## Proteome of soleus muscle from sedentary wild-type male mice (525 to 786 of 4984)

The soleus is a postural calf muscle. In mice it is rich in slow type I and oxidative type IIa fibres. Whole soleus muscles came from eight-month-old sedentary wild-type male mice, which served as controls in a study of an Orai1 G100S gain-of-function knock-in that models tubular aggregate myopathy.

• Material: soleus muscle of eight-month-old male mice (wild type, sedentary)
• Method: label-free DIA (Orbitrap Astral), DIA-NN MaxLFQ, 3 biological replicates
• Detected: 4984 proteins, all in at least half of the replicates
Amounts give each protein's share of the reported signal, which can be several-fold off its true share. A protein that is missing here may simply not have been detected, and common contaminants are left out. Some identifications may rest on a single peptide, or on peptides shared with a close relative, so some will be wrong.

von Willebrand factor A domain-containing protein 8 (Vwa8): 150 ppm; Thioredoxin (Txn): 150 ppm; Mitochondrial fission process protein 1 (Mtfp1): 150 ppm; Large ribosomal subunit protein uL2 (Rpl8): 150 ppm; Large ribosomal subunit protein eL33 (Rpl35a): 150 ppm; Elongation factor 1-beta (Eef1b): 150 ppm; Large ribosomal subunit protein eL13 (Rpl13): 150 ppm; Voltage-dependent L-type calcium channel subunit beta-1 (Cacnb1): 150 ppm; Ras-related protein Rab-11B (Rab11b/Rab11a): 150 ppm; Thioredoxin-like protein 1 (Txnl1): 150 ppm; NAD(P)H dehydrogenase [quinone] 1 (Nqo1): 150 ppm; Dihydropyrimidinase-related protein 2 (Dpysl2): 150 ppm; Aspartyl aminopeptidase (Dnpep): 150 ppm; Regulator of microtubule dynamics protein 1 (Rmdn1): 150 ppm; EH domain-containing protein 3 (Ehd3/Ehd1): 150 ppm; Heat shock 70 kDa protein 1B (Hspa1b/Hspa1a): 150 ppm; Sarcolemmal membrane-associated protein (Slmap): 150 ppm; Wolframin (Wfs1): 150 ppm; Unconventional prefoldin RPB5 interactor (Uri1): 150 ppm; Receptor expression-enhancing protein 5 (Reep5): 150 ppm; Alpha-1-antitrypsin 1-4 (Serpina1d): 150 ppm; Small COPII coat GTPase SAR1A (Sar1a/Sar1b): 150 ppm; Coenzyme Q10A (Coq10a): 150 ppm; Glutathione S-transferase Mu 5 (Gstm5): 140 ppm; NADH dehydrogenase [ubiquinone] 1 alpha subcomplex subunit 5 (Ndufa5): 140 ppm; Acyl-CoA-binding protein (Dbi): 140 ppm; Transgelin (Tagln): 140 ppm; NAD(P)H-hydrate epimerase (Naxe): 140 ppm.
ATP synthase F(0) complex subunit a (Mtatp6): 140 ppm; Glyceraldehyde-3-phosphate dehydrogenase, testis-specific (Gapdhs): 140 ppm; Endothelial cell-selective adhesion molecule (Esam): 140 ppm; Histidine-rich calcium-binding protein (Hrc): 140 ppm; Calcium-binding protein 39 (Cab39): 140 ppm; RNA-binding protein FXR1 (Fxr1): 140 ppm; Inorganic pyrophosphatase (Ppa1): 140 ppm; Peroxiredoxin-like 2A (Prxl2a): 140 ppm; Proteasome subunit alpha type-7 (Psma7): 140 ppm; Glycerol-3-phosphate dehydrogenase [NAD(+)], cytoplasmic (Gpd1): 140 ppm; Leiomodin-2 (Lmod2): 140 ppm; Ubiquitin carboxyl-terminal hydrolase 14 (Usp14): 140 ppm; Cytosolic non-specific dipeptidase (Cndp2): 140 ppm; (3R)-3-hydroxyacyl-CoA dehydrogenase (Hsd17b8): 140 ppm; Tubulin alpha-8 chain (Tuba8): 140 ppm; Carnosine N-methyltransferase (Carnmt1): 140 ppm; Small ribosomal subunit protein eS7 (Rps7): 140 ppm; Cysteine and glycine-rich protein 3 (Csrp3): 140 ppm; Methylmalonyl-CoA mutase, mitochondrial (Mmut): 140 ppm; Ras-related protein Rap-1A (Rap1a/Rap1b): 140 ppm; Large ribosomal subunit protein uL23 (Rpl23a): 140 ppm; Microfibril-associated glycoprotein 4 (Mfap4): 140 ppm; NADH dehydrogenase [ubiquinone] 1 beta subcomplex subunit 8, mitochondrial (Ndufb8): 140 ppm; Fatty acid synthase (Fasn): 140 ppm; Isocitrate dehydrogenase [NADP] cytoplasmic (Idh1): 130 ppm; Small ribosomal subunit protein eS4 (Rps4x): 130 ppm; Actin-related protein 2/3 complex subunit 4 (Arpc4): 130 ppm; Cytochrome c oxidase subunit 7A1, mitochondrial (Cox7a1): 130 ppm.
Junctophilin-2 (Jph2): 130 ppm; Myosin-9 (Myh9): 130 ppm; Sp110 nuclear body protein (Sp110): 130 ppm; T-complex protein 1 subunit delta (Cct4): 130 ppm; Collagen type V alpha 3 chain (Col5a3): 130 ppm; Glutathione peroxidase 3 (Gpx3): 130 ppm; GTP:AMP phosphotransferase AK3, mitochondrial (Ak3): 130 ppm; Proteasome subunit alpha type-4 (Psma4): 130 ppm; Large ribosomal subunit protein eL34 (Rpl34): 130 ppm; Large ribosomal subunit protein uL18 (Rpl5): 130 ppm; Importin subunit alpha-3 (Kpna4/Kpna3): 130 ppm; Leiomodin-3 (Lmod3): 130 ppm; Myosin regulatory light chain 12B (Myl12b/Myl9): 130 ppm; AMP deaminase 3 (Ampd3/Ampd1): 130 ppm; Adenylate kinase 2, mitochondrial (Ak2): 130 ppm; Obg-like ATPase 1 (Ola1): 130 ppm; NADH-cytochrome b5 reductase 1 (Cyb5r1): 130 ppm; Integrin beta-1 (Itgb1): 130 ppm; Peptidyl-prolyl cis-trans isomerase B (Ppib): 130 ppm; Lipoamide acyltransferase component of branched-chain alpha-keto acid dehydrogenase complex, mitochondrial (Dbt): 130 ppm; Endonuclease G, mitochondrial (Endog): 130 ppm; Glutaryl-CoA dehydrogenase, mitochondrial (Gcdh): 130 ppm; Protein phosphatase 1B (Ppm1b/Ppm1a): 130 ppm; Vitamin D-binding protein (Gc): 130 ppm; Ubiquitin carboxyl-terminal hydrolase isozyme L1 (Uchl1): 130 ppm; Aspartyl/asparaginyl beta-hydroxylase (Asph): 130 ppm; Striated muscle-specific serine/threonine-protein kinase (Speg): 120 ppm; T-complex protein 1 subunit epsilon (Cct5): 120 ppm.
Synaptosomal-associated protein 23 (Snap23): 120 ppm; Ras-related protein Rab-18 (Rab18): 120 ppm; Small ribosomal subunit protein uS8 (Rps15a): 120 ppm; Heterogeneous nuclear ribonucleoproteins A2/B1 (Hnrnpa2b1): 120 ppm; Mitochondrial amidoxime reducing component 2 (Mtarc2): 120 ppm; Antithrombin-III (Serpinc1): 120 ppm; Serine/threonine-protein kinase OSR1 (Oxsr1): 120 ppm; Histone H1.5 (H1-5): 120 ppm; Haloacid dehalogenase-like hydrolase domain-containing protein 2 (Hdhd2): 120 ppm; Actin-binding LIM protein 1 (Ablim1): 120 ppm; Prolyl endopeptidase (Prep): 120 ppm; Caveolae-associated protein 4 (Cavin4): 120 ppm; GTP-binding nuclear protein Ran (Ran): 120 ppm; Laforin (Epm2a): 120 ppm; Alpha-sarcoglycan (Sgca): 120 ppm; Aspartate--tRNA ligase, cytoplasmic (Dars1): 120 ppm; Large ribosomal subunit protein eL24 (Rpl24): 120 ppm; Carbonyl reductase [NADPH] 1 (Cbr1): 120 ppm; Collagen alpha-1(XV) chain (Col15a1): 120 ppm; Acyl-coenzyme A thioesterase 9, mitochondrial (Acot9): 120 ppm; Voltage-dependent L-type calcium channel subunit alpha-1S (Cacna1s): 120 ppm; Heterogeneous nuclear ribonucleoprotein K (Hnrnpk): 120 ppm; Voltage-dependent calcium channel subunit alpha-2/delta-1 (Cacna2d1): 120 ppm; Xin actin-binding repeat-containing protein 1 (Xirp1): 120 ppm; Carboxylesterase 1C (Ces1c): 120 ppm; Stromal interaction molecule 1 (Stim1): 120 ppm; 26S proteasome non-ATPase regulatory subunit 3 (Psmd3): 120 ppm; Small ribosomal subunit protein uS11 (Rps14): 120 ppm.
Small ribosomal subunit protein eS10 (Rps10): 120 ppm; Acyl-Coenzyme A dehydrogenase family, member 12 (Acad12): 120 ppm; Heat shock protein beta-3 (Hspb3): 120 ppm; NADPH-dependent 3-demethoxyubiquinone 3-hydroxylase, mitochondrial (Coq7): 120 ppm; Adenosine kinase (Adk): 120 ppm; Y-box-binding protein 1 (Ybx1/Ybx3/Ybx2): 120 ppm; Actin-related protein 2 (Actr2): 120 ppm; Aldo-keto reductase family 1, member B10 (aldose reductase) (Akr1b10): 120 ppm; Large ribosomal subunit protein uL3 (Rpl3): 120 ppm; Calreticulin (Calr): 110 ppm; Acyl-coenzyme A thioesterase 2, mitochondrial (Acot2): 110 ppm; Ezrin (Ezr/Msn/Rdx): 110 ppm; Nucleolin (Ncl): 110 ppm; Inactive ADP-ribosyltransferase ARH2 (Adprhl1): 110 ppm; 26S proteasome regulatory subunit 4 (Psmc1): 110 ppm; Ras-related protein Rab-5C (Rab5c/Rab5b/Rab5a): 110 ppm; Large ribosomal subunit protein uL10 (Rplp0): 110 ppm; Dystrophin (Dmd): 110 ppm; Complex I assembly factor ACAD9, mitochondrial (Acad9): 110 ppm; Beta-sarcoglycan (Sgcb): 110 ppm; Alanine aminotransferase 1 (Gpt): 110 ppm; Peroxisomal multifunctional enzyme type 2 (Hsd17b4): 110 ppm; Polyadenylate-binding protein (Pabpc4): 110 ppm; Adenylyl cyclase-associated protein 2 (Cap2): 110 ppm; C-1-tetrahydrofolate synthase, cytoplasmic (Mthfd1): 110 ppm; 14-3-3 protein beta/alpha (Ywhab): 110 ppm; Alcohol dehydrogenase 1 (Adh1): 110 ppm; Fibrinogen alpha chain (Fga): 110 ppm.
26S proteasome non-ATPase regulatory subunit 13 (Psmd13): 110 ppm; 26S proteasome regulatory subunit 6A (Psmc3): 110 ppm; NSFL1 cofactor p47 (Nsfl1c): 110 ppm; Endoplasmic reticulum junction formation protein lunapark (Lnpk): 110 ppm; Phosphorylase b kinase regulatory subunit beta (Phkb): 110 ppm; Fibrinogen gamma chain (Fgg): 110 ppm; Large ribosomal subunit protein uL3-like (Rpl3l): 110 ppm; Calpain-2 catalytic subunit (Capn2): 110 ppm; Enoyl-CoA delta isomerase 2 (Eci2): 110 ppm; DnaJ homolog subfamily A member 2 (Dnaja2): 110 ppm; D-dopachrome decarboxylase (Ddt): 110 ppm; Calumenin (Calu): 110 ppm; Sepiapterin reductase (Spr): 110 ppm; Branched-chain-amino-acid aminotransferase, mitochondrial (Bcat2): 110 ppm; Heat shock 70 kDa protein 4 (Hspa4): 110 ppm; FUN14 domain-containing protein 2 (Fundc2): 110 ppm; Lon protease homolog, mitochondrial (Lonp1): 110 ppm; Outer mitochondrial transmembrane helix translocase (Atad1): 110 ppm; Inositol 1,4,5-trisphosphate-gated calcium channel ITPR3 (Itpr3): 110 ppm; Trifunctional purine biosynthetic protein adenosine-3 (Gart): 110 ppm; Caveolin-3 (Cav3): 110 ppm; Large ribosomal subunit protein eL31 (Rpl31): 110 ppm; Spectrin beta chain, erythrocytic (Sptb): 110 ppm; Ras suppressor protein 1 (Rsu1): 110 ppm; Calcium uniporter protein, mitochondrial (Mcu): 110 ppm; Dihydropteridine reductase (Qdpr): 110 ppm; Acetyl-coenzyme A synthetase 2-like, mitochondrial (Acss1): 110 ppm; Succinate--CoA ligase [GDP-forming] subunit beta, mitochondrial (Suclg2): 110 ppm.
Murinoglobulin-1 (Mug1): 110 ppm; Large ribosomal subunit protein eL29 (Rpl29): 110 ppm; DnaJ homolog subfamily C member 24 (Dnajc24): 110 ppm; Heat shock protein beta-8 (Hspb8): 100 ppm; Histone H2A.Z (H2az1): 100 ppm; Nebulin-related-anchoring protein (Nrap): 100 ppm; Large ribosomal subunit protein eL18 (Rpl18): 100 ppm; Ras-related protein Rab-6A (Rab6a/Rab6b): 100 ppm; Coiled-coil-helix-coiled-coil-helix domain-containing protein 2 (Chchd2): 100 ppm; Ras-related protein Rab-1B (Rab1b): 100 ppm; Calnexin (Canx): 100 ppm; Carboxymethylenebutenolidase homolog (Cmbl): 100 ppm; Large ribosomal subunit protein eL15 (Rpl15): 100 ppm; Mitogen-activated protein kinase 12 (Mapk12): 100 ppm; Heterogeneous nuclear ribonucleoprotein L (Hnrnpl): 100 ppm; Mitochondrial proton/calcium exchanger protein (Letm1): 100 ppm; Cullin-associated NEDD8-dissociated protein 2 (Cand2): 100 ppm; Synemin (Synm): 100 ppm; ADP-ribosylation factor-like protein 8A (Arl8a): 100 ppm; Myocilin (Myoc): 100 ppm; Large ribosomal subunit protein bL12m (Mrpl12): 100 ppm; SERPINE1 mRNA-binding protein 1 (Serbp1): 100 ppm; Serine/threonine-protein phosphatase PP1-alpha catalytic subunit (Ppp1ca/Ppp1cb/Ppp1cc): 100 ppm; Transport and Golgi organization protein 1 homolog (Mia3): 100 ppm; Troponin C, slow skeletal and cardiac muscles (Tnnc1): 100 ppm; 26S proteasome regulatory subunit 6B (Psmc4): 100 ppm; Ras-related protein R-Ras (Rras/Rras2): 100 ppm; Cytosolic 5'-nucleotidase 3A (Nt5c3a): 100 ppm.
Heat shock protein beta-2 (Hspb2): 100 ppm; Small ribosomal subunit protein uS9 (Rps16): 100 ppm; Aflatoxin B1 aldehyde reductase member 2 (Akr7a2): 100 ppm; Proteasome subunit alpha type-5 (Psma5): 100 ppm; Proteasome subunit alpha type-6 (Psma6): 100 ppm; Large ribosomal subunit protein eL32 (Rpl32): 100 ppm; Proteasome subunit beta type-3 (Psmb3): 100 ppm; Peroxisomal acyl-coenzyme A oxidase 1 (Acox1): 100 ppm; Enoyl-CoA hydratase domain-containing protein 2, mitochondrial (Echdc2): 100 ppm; Large ribosomal subunit protein uL30 (Rpl7): 100 ppm; GMP reductase 1 (Gmpr): 100 ppm; Nucleosome assembly protein 1-like 4 (Nap1l4): 100 ppm; Pyruvate carboxylase, mitochondrial (Pc): 100 ppm; Glycerol-3-phosphate dehydrogenase 1-like protein (Gpd1l): 100 ppm; Small ribosomal subunit protein eS12 (Rps12): 99 ppm; Glycine--tRNA ligase (Gars1): 99 ppm; Methylcrotonoyl-CoA carboxylase beta chain, mitochondrial (Mccc2): 99 ppm; Voltage-gated monoatomic cation channel TMEM109 (Tmem109): 99 ppm; Small ribosomal subunit protein uS2 (Rpsa): 99 ppm; Very-long-chain enoyl-CoA reductase (Tecr): 99 ppm; High mobility group protein B1 (Hmgb1): 99 ppm; Heterogeneous nuclear ribonucleoprotein A1 (Hnrnpa1): 99 ppm; 26S proteasome non-ATPase regulatory subunit 14 (Psmd14): 98 ppm; Myopalladin (Mypn): 98 ppm; 2-oxoisovalerate dehydrogenase subunit beta, mitochondrial (Bckdhb): 98 ppm; Methylglutaconyl-CoA hydratase, mitochondrial (Auh): 98 ppm; Serine/threonine-protein phosphatase PP1-beta catalytic subunit (Ppp1cb): 98 ppm; Neutral cholesterol ester hydrolase 1 (Nceh1): 98 ppm.
Bifunctional purine biosynthesis protein ATIC (Atic): 98 ppm; Ras-related protein Rab-21 (Rab21): 98 ppm; Myosin-10 (Myh10/Myh9): 97 ppm; 14 kDa phosphohistidine phosphatase (Phpt1): 97 ppm; Cytochrome c oxidase subunit 7B, mitochondrial (Cox7b): 97 ppm; 26S proteasome regulatory subunit 8 (Psmc5): 97 ppm; Large ribosomal subunit protein uL14 (Rpl23): 97 ppm; NADH-ubiquinone oxidoreductase chain 5 (Mtnd5): 97 ppm; Large ribosomal subunit protein eL28 (Rpl28): 97 ppm; Collagen alpha-2(XI) chain (Col11a2): 97 ppm; Ras-related protein Rab-14 (Rab14): 96 ppm; Isoleucine--tRNA ligase, mitochondrial (Iars2): 96 ppm; Thioredoxin reductase 1, cytoplasmic (Txnrd1): 96 ppm; Inorganic pyrophosphatase 2, mitochondrial (Ppa2): 96 ppm; Twinfilin-1 (Twf1/Twf2): 96 ppm; Annexin A11 (Anxa11): 96 ppm; Dynactin subunit 2 (Dctn2): 96 ppm; Protein CDV3 (Cdv3): 96 ppm; Radixin (Rdx): 95 ppm; cAMP-dependent protein kinase type I-beta regulatory subunit (Prkar1b/Prkar1a): 95 ppm; EH domain-containing protein 1 (Ehd1): 95 ppm; DNA damage-binding protein 1 (Ddb1): 95 ppm; Nucleophosmin (Npm1): 95 ppm; Small ribosomal subunit protein uS7 (Rps5): 94 ppm; 26S proteasome regulatory subunit 7 (Psmc2): 94 ppm; Spectrin beta chain, non-erythrocytic 1 (Sptbn1): 94 ppm; Small ribosomal subunit protein uS13 (Rps18): 94 ppm; Isobutyryl-CoA dehydrogenase, mitochondrial (Acad8): 94 ppm.
Ras-related protein Rab-10 (Rab10): 94 ppm; Acyl-CoA dehydrogenase family member 10 (Acad10): 93 ppm; Switch-associated protein 70 (Swap70): 93 ppm; Bifunctional glutamate/proline--tRNA ligase (Eprs1): 93 ppm; Flavin reductase (NADPH) (Blvrb): 93 ppm; Microtubule-associated protein 4 (Map4): 92 ppm; Heterogeneous nuclear ribonucleoprotein D0 (Hnrnpd): 92 ppm; Heterogeneous nuclear ribonucleoprotein A3 (Hnrnpa3): 92 ppm; Protein kinase C and casein kinase II substrate protein 3 (Pacsin3): 92 ppm; Trimeric intracellular cation channel type B (Tmem38b): 92 ppm.